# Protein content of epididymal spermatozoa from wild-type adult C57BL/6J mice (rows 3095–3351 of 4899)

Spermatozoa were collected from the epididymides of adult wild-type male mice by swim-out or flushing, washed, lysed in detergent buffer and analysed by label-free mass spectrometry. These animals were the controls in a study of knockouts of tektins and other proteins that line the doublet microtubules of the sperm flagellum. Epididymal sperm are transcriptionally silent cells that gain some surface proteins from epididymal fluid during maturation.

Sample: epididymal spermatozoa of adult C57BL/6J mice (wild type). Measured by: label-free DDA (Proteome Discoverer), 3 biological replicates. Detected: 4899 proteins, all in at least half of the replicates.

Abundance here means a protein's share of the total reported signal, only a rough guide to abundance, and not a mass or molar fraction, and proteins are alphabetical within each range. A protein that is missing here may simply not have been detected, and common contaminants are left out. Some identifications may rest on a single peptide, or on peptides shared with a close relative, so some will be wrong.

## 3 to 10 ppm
* 4933424G06Rik – RIKEN cDNA 4933424G06 gene
* Abcf1 – ATP-binding cassette sub-family F member 1
* Abhd17a – Alpha/beta hydrolase domain-containing protein 17A
* Acsf3 – Malonate--CoA ligase ACSF3, mitochondrial
* Agfg1 – ArfGAP with FG repeats 1
* Ak4 – Adenylate kinase 4, mitochondrial
* Aldh18a1 – Delta-1-pyrroline-5-carboxylate synthase
* Alg9 – Alpha-1,2-mannosyltransferase ALG9
* Alpl – Alkaline phosphatase, tissue-nonspecific isozyme
* Ankrd22 – Ankyrin repeat domain-containing protein 22
* Ap3d1 – AP-3 complex subunit delta-1
* Apod – Apolipoprotein D
* Aprt – Adenine phosphoribosyltransferase
* Aqp1 – Aquaporin-1
* Araf – Serine/threonine-protein kinase A-Raf
* Arfgap3 – ADP-ribosylation factor GTPase-activating protein 3
* Arid3a – AT-rich interactive domain-containing protein 3A
* Arl13b – ADP-ribosylation factor-like protein 13B
* Arl9 – ADP-ribosylation factor-like 9
* Armc10 – Armadillo repeat-containing protein 10
* Armh1 – Armadillo-like helical domain containing 1
* Arsk – Arylsulfatase K
* Bag2 – BAG family molecular chaperone regulator 2
* Bbof1 – Basal body-orientation factor 1
* Bin1 – Bridging integrator 1
* Bltp3b – Bridge-like lipid transfer protein family member 3B
* Bnip1 – Vesicle transport protein SEC20
* Btbd16 – BTB/POZ domain-containing protein 16
* Bzw2 – eIF5-mimic protein 1
* Casp6 – Caspase-6
* Cbr2 – Carbonyl reductase [NADPH] 2
* Ccdc82 – Coiled-coil domain-containing protein 82
* Ccdc83 – Coiled-coil domain containing 83
* Cd47 – Leukocyte surface antigen CD47
* Cd55b – Complement decay-accelerating factor transmembrane isoform
* Cd9 – CD9 antigen
* Cdc37l1 – Hsp90 co-chaperone Cdc37-like 1
* Celsr3 – Cadherin, EGF LAG seven-pass G-type receptor 3
* Ces1h – Carboxylic ester hydrolase
* Cfap68 – Cilia- and flagella-associated protein 68
* Cfi – Complement factor I
* Chmp6 – Charged multivesicular body protein 6
* Clns1a – Methylosome subunit pICln
* Cnnm4 – Metal transporter CNNM4
* Cnp – 2',3'-cyclic-nucleotide 3'-phosphodiesterase
* Coa3 – Cytochrome c oxidase assembly factor 3 homolog, mitochondrial
* Cog2 – Conserved oligomeric Golgi complex subunit 2
* Cog6 – Conserved oligomeric Golgi complex subunit 6
* Cog7 – Conserved oligomeric Golgi complex subunit 7
* Copz1 – Coatomer subunit zeta-1
* Cpox – Oxygen-dependent coproporphyrinogen-III oxidase, mitochondrial
* Crebbp – Histone lysine acetyltransferase CREBBP
* Csnk1g1 – non-specific serine/threonine protein kinase
* Cst9 – Cystatin-9
* Ctsh – Cathepsin H
* Cul4b – Cullin-4B
* Cyfip1 – Cytoplasmic FMR1-interacting protein 1
* Dad1 – Dolichyl-diphosphooligosaccharide--protein glycosyltransferase subunit DAD1
* Daglb – Diacylglycerol lipase-beta
* Dap – Death-associated protein
* Dctn3 – Dynactin subunit 3
* Ddrgk1 – DDRGK domain-containing protein 1
* Ddx17 – Probable ATP-dependent RNA helicase DDX17
* Defb14 – Beta-defensin 14
* Defb15 – Beta-defensin 15
* Dglucy – D-glutamate cyclase
* Dlg5 – Disks large homolog 5
* Dnajb3 – DnaJ (Hsp40) homolog, subfamily B, member 3
* Dnajc5 – DnaJ homolog subfamily C member 5
* Dnase1 – Deoxyribonuclease-1
* Dpep1 – Dipeptidase 1
* Dynlt2b – Dynein light chain Tctex-type protein 2B
* Eci3 – Enoyl-CoA delta isomerase 3, peroxisomal
* Efcab8 – WD repeat-containing protein on Y chromosome
* Eif2a – Eukaryotic translation initiation factor 2A
* Eif2b2 – Translation initiation factor eIF2B subunit beta
* Eif2b3 – Translation initiation factor eIF2B subunit gamma
* Eif4a2 – RNA helicase
* Eif4h – Eukaryotic translation initiation factor 4H
* Elp2 – Elongator complex protein 2
* Emc6 – ER membrane protein complex subunit 6
* Endod1 – Endonuclease domain-containing 1 protein
* Eppk1 – Epiplakin
* Ero1b – Endoplasmic reticulum oxidoreductase 1 beta
* Fabp3 – Fatty acid-binding protein, heart
* Fam114a2 – Protein FAM114A2
* Fbxo36 – F-box only protein 36
* Fbxo7 – F-box only protein 7
* Fermt3 – Fermitin family homolog 3
* Fis1 – Mitochondrial fission 1 protein
* Flot2 – Flotillin-2
* Fubp1 – Far upstream element (FUSE) binding protein 1
* Gba1 – Glucosylceramidase
* Gbe1 – 1,4-alpha-glucan-branching enzyme
* Gga2 – ADP-ribosylation factor-binding protein GGA2
* Gimap4 – GTPase IMAP family member 4
* Gm28042 – Phospholipase A2
* Gm8094 – Predicted gene 8094
* Gng12 – Guanine nucleotide-binding protein subunit gamma
* Golph3 – Golgi phosphoprotein 3
* Golt1b – Vesicle transport protein GOT1B
* Gosr1 – Golgi SNAP receptor complex member 1
* H2-Ab1 – H-2 class II histocompatibility antigen, A beta chain
* H2-K1 – H-2 class I histocompatibility antigen, K-B alpha chain
* Hikeshi – Protein Hikeshi
* Hnrnpa0 – Heterogeneous nuclear ribonucleoprotein A0
* Hnrnpc – Heterogeneous nuclear ribonucleoproteins C1/C2
* Hnrnpll – Heterogeneous nuclear ribonucleoprotein L-like
* Hnrnpul1 – Heterogeneous nuclear ribonucleoprotein U-like protein 1
* Hook1 – Protein Hook homolog 1
* Hp – Haptoglobin
* Hs1bp3 – HCLS1-binding protein 3
* Ift22 – Intraflagellar transport 22
* Igtp – Immunity-related GTPase family M protein 3
* Isg15 – Ubiquitin-like protein ISG15
* Isoc2b – Isochorismatase domain-containing protein 2B
* Khdrbs1 – KH domain-containing, RNA-binding, signal transduction-associated protein 1
* Lamtor1 – Ragulator complex protein LAMTOR1
* Lemd2 – LEM domain-containing protein 2
* Lims1 – LIM and senescent cell antigen-like-containing domain protein
* Lipi – Lipase, member I
* Lmf1 – Lipase maturation factor 1
* Lmf2 – Lipase maturation factor 2
* Lrrc74a – Leucine rich repeat containing 74A
* Map2k4 – Dual specificity mitogen-activated protein kinase kinase 4
* Mapre2 – Microtubule-associated protein, RP/EB family, member 2
* Mbl2 – Mannose-binding protein C
* Mcee – Methylmalonyl-CoA epimerase, mitochondrial
* Mcpt4 – Mast cell protease 4
* Mex3d – Mex3 RNA binding family member D
* Mmgt1 – ER membrane protein complex subunit 5
* Mob1b – MOB kinase activator 1B
* Morc2b – ATPase MORC2B
* Mospd2 – Motile sperm domain containing 2
* Mroh9 – Maestro heat-like repeat family member 9
* Msrb3 – Peptide-methionine (R)-S-oxide reductase
* Mtdh – Protein LYRIC
* Mthfd2l – Bifunctional methylenetetrahydrofolate dehydrogenase/cyclohydrolase 2, mitochondrial
* Mtr – Methionine synthase
* Mybbp1a – Myb-binding protein 1A
* Myo1d – Unconventional myosin-Id
* Myo5b – Myosin VB
* Mysm1 – Deubiquitinase MYSM1
* Napepld – N-acyl-phosphatidylethanolamine-hydrolyzing phospholipase D
* Nckap1 – Nck-associated protein 1
* Nhlrc2 – NHL repeat-containing protein 2
* Nmi – N-myc-interactor
* Nudcd2 – NudC domain containing 2
* Nudcd3 – NudC domain-containing protein 3
* Nudt12 – NAD-capped RNA hydrolase NUDT12
* Nudt8 – Mitochondrial coenzyme A diphosphatase NUDT8
* Orm2 – Alpha-1-acid glycoprotein 2
* Osbpl2 – Oxysterol-binding protein-related protein 2
* Pak1 – non-specific serine/threonine protein kinase
* Patj – PATJ, crumbs cell polarity complex component
* Pbdc1 – Protein PBDC1
* Pck1 – Phosphoenolpyruvate carboxykinase, cytosolic [GTP]
* Pcp4 – Calmodulin regulator protein PCP4
* Pcyt1a – Choline-phosphate cytidylyltransferase A
* Pdxp – Chronophin
* Pdzd8 – PDZ domain-containing protein 8
* Pfdn6 – Prefoldin subunit 6
* Picalm – Phosphatidylinositol-binding clathrin assembly protein
* Pip5k1a – Phosphatidylinositol-4-phosphate 5-kinase, type 1 alpha
* Pla2g10 – Group 10 secretory phospholipase A2
* Pla2g12a – Group XIIA secretory phospholipase A2
* Plcb1 – 1-phosphatidylinositol 4,5-bisphosphate phosphodiesterase beta-1
* Plcb3 – 1-phosphatidylinositol 4,5-bisphosphate phosphodiesterase beta-3
* Pld4 – 5'-3' exonuclease PLD4
* Poglut1 – Protein O-glucosyltransferase 1
* Polr2b – DNA-directed RNA polymerase II subunit RPB2
* Ppp2r5d – Serine/threonine-protein phosphatase 2A 56 kDa regulatory subunit
* Prmt1 – type I protein arginine methyltransferase
* Prok2 – Prokineticin-2
* Prox1 – Prospero homeobox protein 1
* Prpf6 – Pre-mRNA-processing factor 6
* Prr27 – 4930432K09Rik protein
* Ptgis – Prostacyclin synthase
* Ptk2b – Protein-tyrosine kinase 2-beta
* Ptp4a2 – Protein tyrosine phosphatase type IVA 2
* Q9DAF8 – Uncharacterized protein C4orf51 homolog
* Rab3a – Ras-related protein Rab-3A
* Ranbp9 – Ran-binding protein 9
* Rapgef2 – Rap guanine nucleotide exchange factor 2
* Rbbp6 – E3 ubiquitin-protein ligase RBBP6
* Rbmx – RNA binding motif protein, X chromosome
* Rcc1 – Regulator of chromosome condensation
* Rhcg – Ammonium transporter Rh type C
* Rin3 – Ras and Rab interactor 3
* Rnase12 – Probable inactive ribonuclease-like protein 12
* Rnf114 – E3 ubiquitin-protein ligase RNF114
* Romo1 – Reactive oxygen species modulator 1
* Rpp14 – Ribonuclease P 14 subunit
* Rragc – Ras-related GTP-binding protein C
* Rras2 – Ras-related protein R-Ras2
* S100a16 – Protein S100-A16
* Sarnp – SAP domain-containing ribonucleoprotein
* Saxo5 – Stabilizer of axonemal microtubules 5
* Scamp3 – Secretory carrier-associated membrane protein 3
* Scrn3 – Secernin-3
* Selenos – Selenoprotein S
* Septin10 – Septin-10
* Septin4 – Septin 4
* Serpinf2 – Alpha-2-antiplasmin
* Sigmar1 – Sigma non-opioid intracellular receptor 1
* Slc25a37 – Mitoferrin-1
* Slc47a2 – Multidrug and toxin extrusion protein 2
* Slirp – SRA stem-loop-interacting RNA-binding protein, mitochondrial
* Smu1 – WD40 repeat-containing protein SMU1
* Snrpa1 – U2 small nuclear ribonucleoprotein A'
* Snrpd2 – Small nuclear ribonucleoprotein Sm D2
* Soat1 – Sterol O-acyltransferase 1
* Spata31d1a – Spermatogenesis associated 31 subfamily D, member 1A
* Spmap1 – Sperm microtubule associated protein 1
* Spon1 – Spondin-1
* Src – Proto-oncogene tyrosine-protein kinase Src
* Srrt – Serrate RNA effector molecule homolog
* Stx5a – Syntaxin 5A
* Sun2 – SUN domain-containing protein 2
* Syn2 – Synapsin-2
* Synm – Synemin
* Tbl1xr1 – F-box-like/WD repeat-containing protein TBL1XR1
* Tex51 – Testis expressed 51
* Tex52 – Testis-expressed protein 52
* Thg1l – Probable tRNA(His) guanylyltransferase
* Tmem120a – Transmembrane protein 120A
* Tmem254 – Transmembrane protein 254
* Tmsb4x – Thymosin beta-4
* Tnfaip2 – Tumor necrosis factor alpha-induced protein 2
* Tomm70 – Mitochondrial import receptor subunit TOM70
* Top1 – DNA topoisomerase 1
* Tor1aip1 – Torsin-1A-interacting protein 1
* Tor2a – Torsin-2A
* Tpd52l1 – Tumor protein D53
* Tra2b – Transformer 2 beta
* Traf3ip2 – E3 ubiquitin ligase TRAF3IP2
* Trappc11 – Trafficking protein particle complex subunit 11
* Trappc5 – Trafficking protein particle complex subunit 5
* Triml1 – Probable E3 ubiquitin-protein ligase TRIML1
* Trpc5 – Short transient receptor potential channel 5
* Ttc16 – Tetratricopeptide repeat domain 16
* Ubap2l – Ubiquitin-associated protein 2-like
* Ube2v1 – Ubiquitin-conjugating enzyme E2 variant 1
* Upf1 – Regulator of nonsense transcripts 1
* Use1 – Vesicle transport protein USE1
* Vps29 – Vacuolar protein sorting-associated protein 29
* Vps36 – Vacuolar protein-sorting-associated protein 36
* Vps45 – Vacuolar protein sorting-associated protein 45
* Vps4b – Vacuolar protein sorting-associated protein 4B
* Vps52 – Vacuolar protein sorting-associated protein 52 homolog
* Wdr37 – WD repeat-containing protein 37
* Wfs1 – Wolframin ER transmembrane glycoprotein
* Yif1a – Protein YIF1
* Yipf3 – Protein YIPF3
* Yipf5 – Protein YIPF5
* Ylpm1 – YLP motif-containing protein 1
* Zw10 – Centromere/kinetochore protein zw10 homolog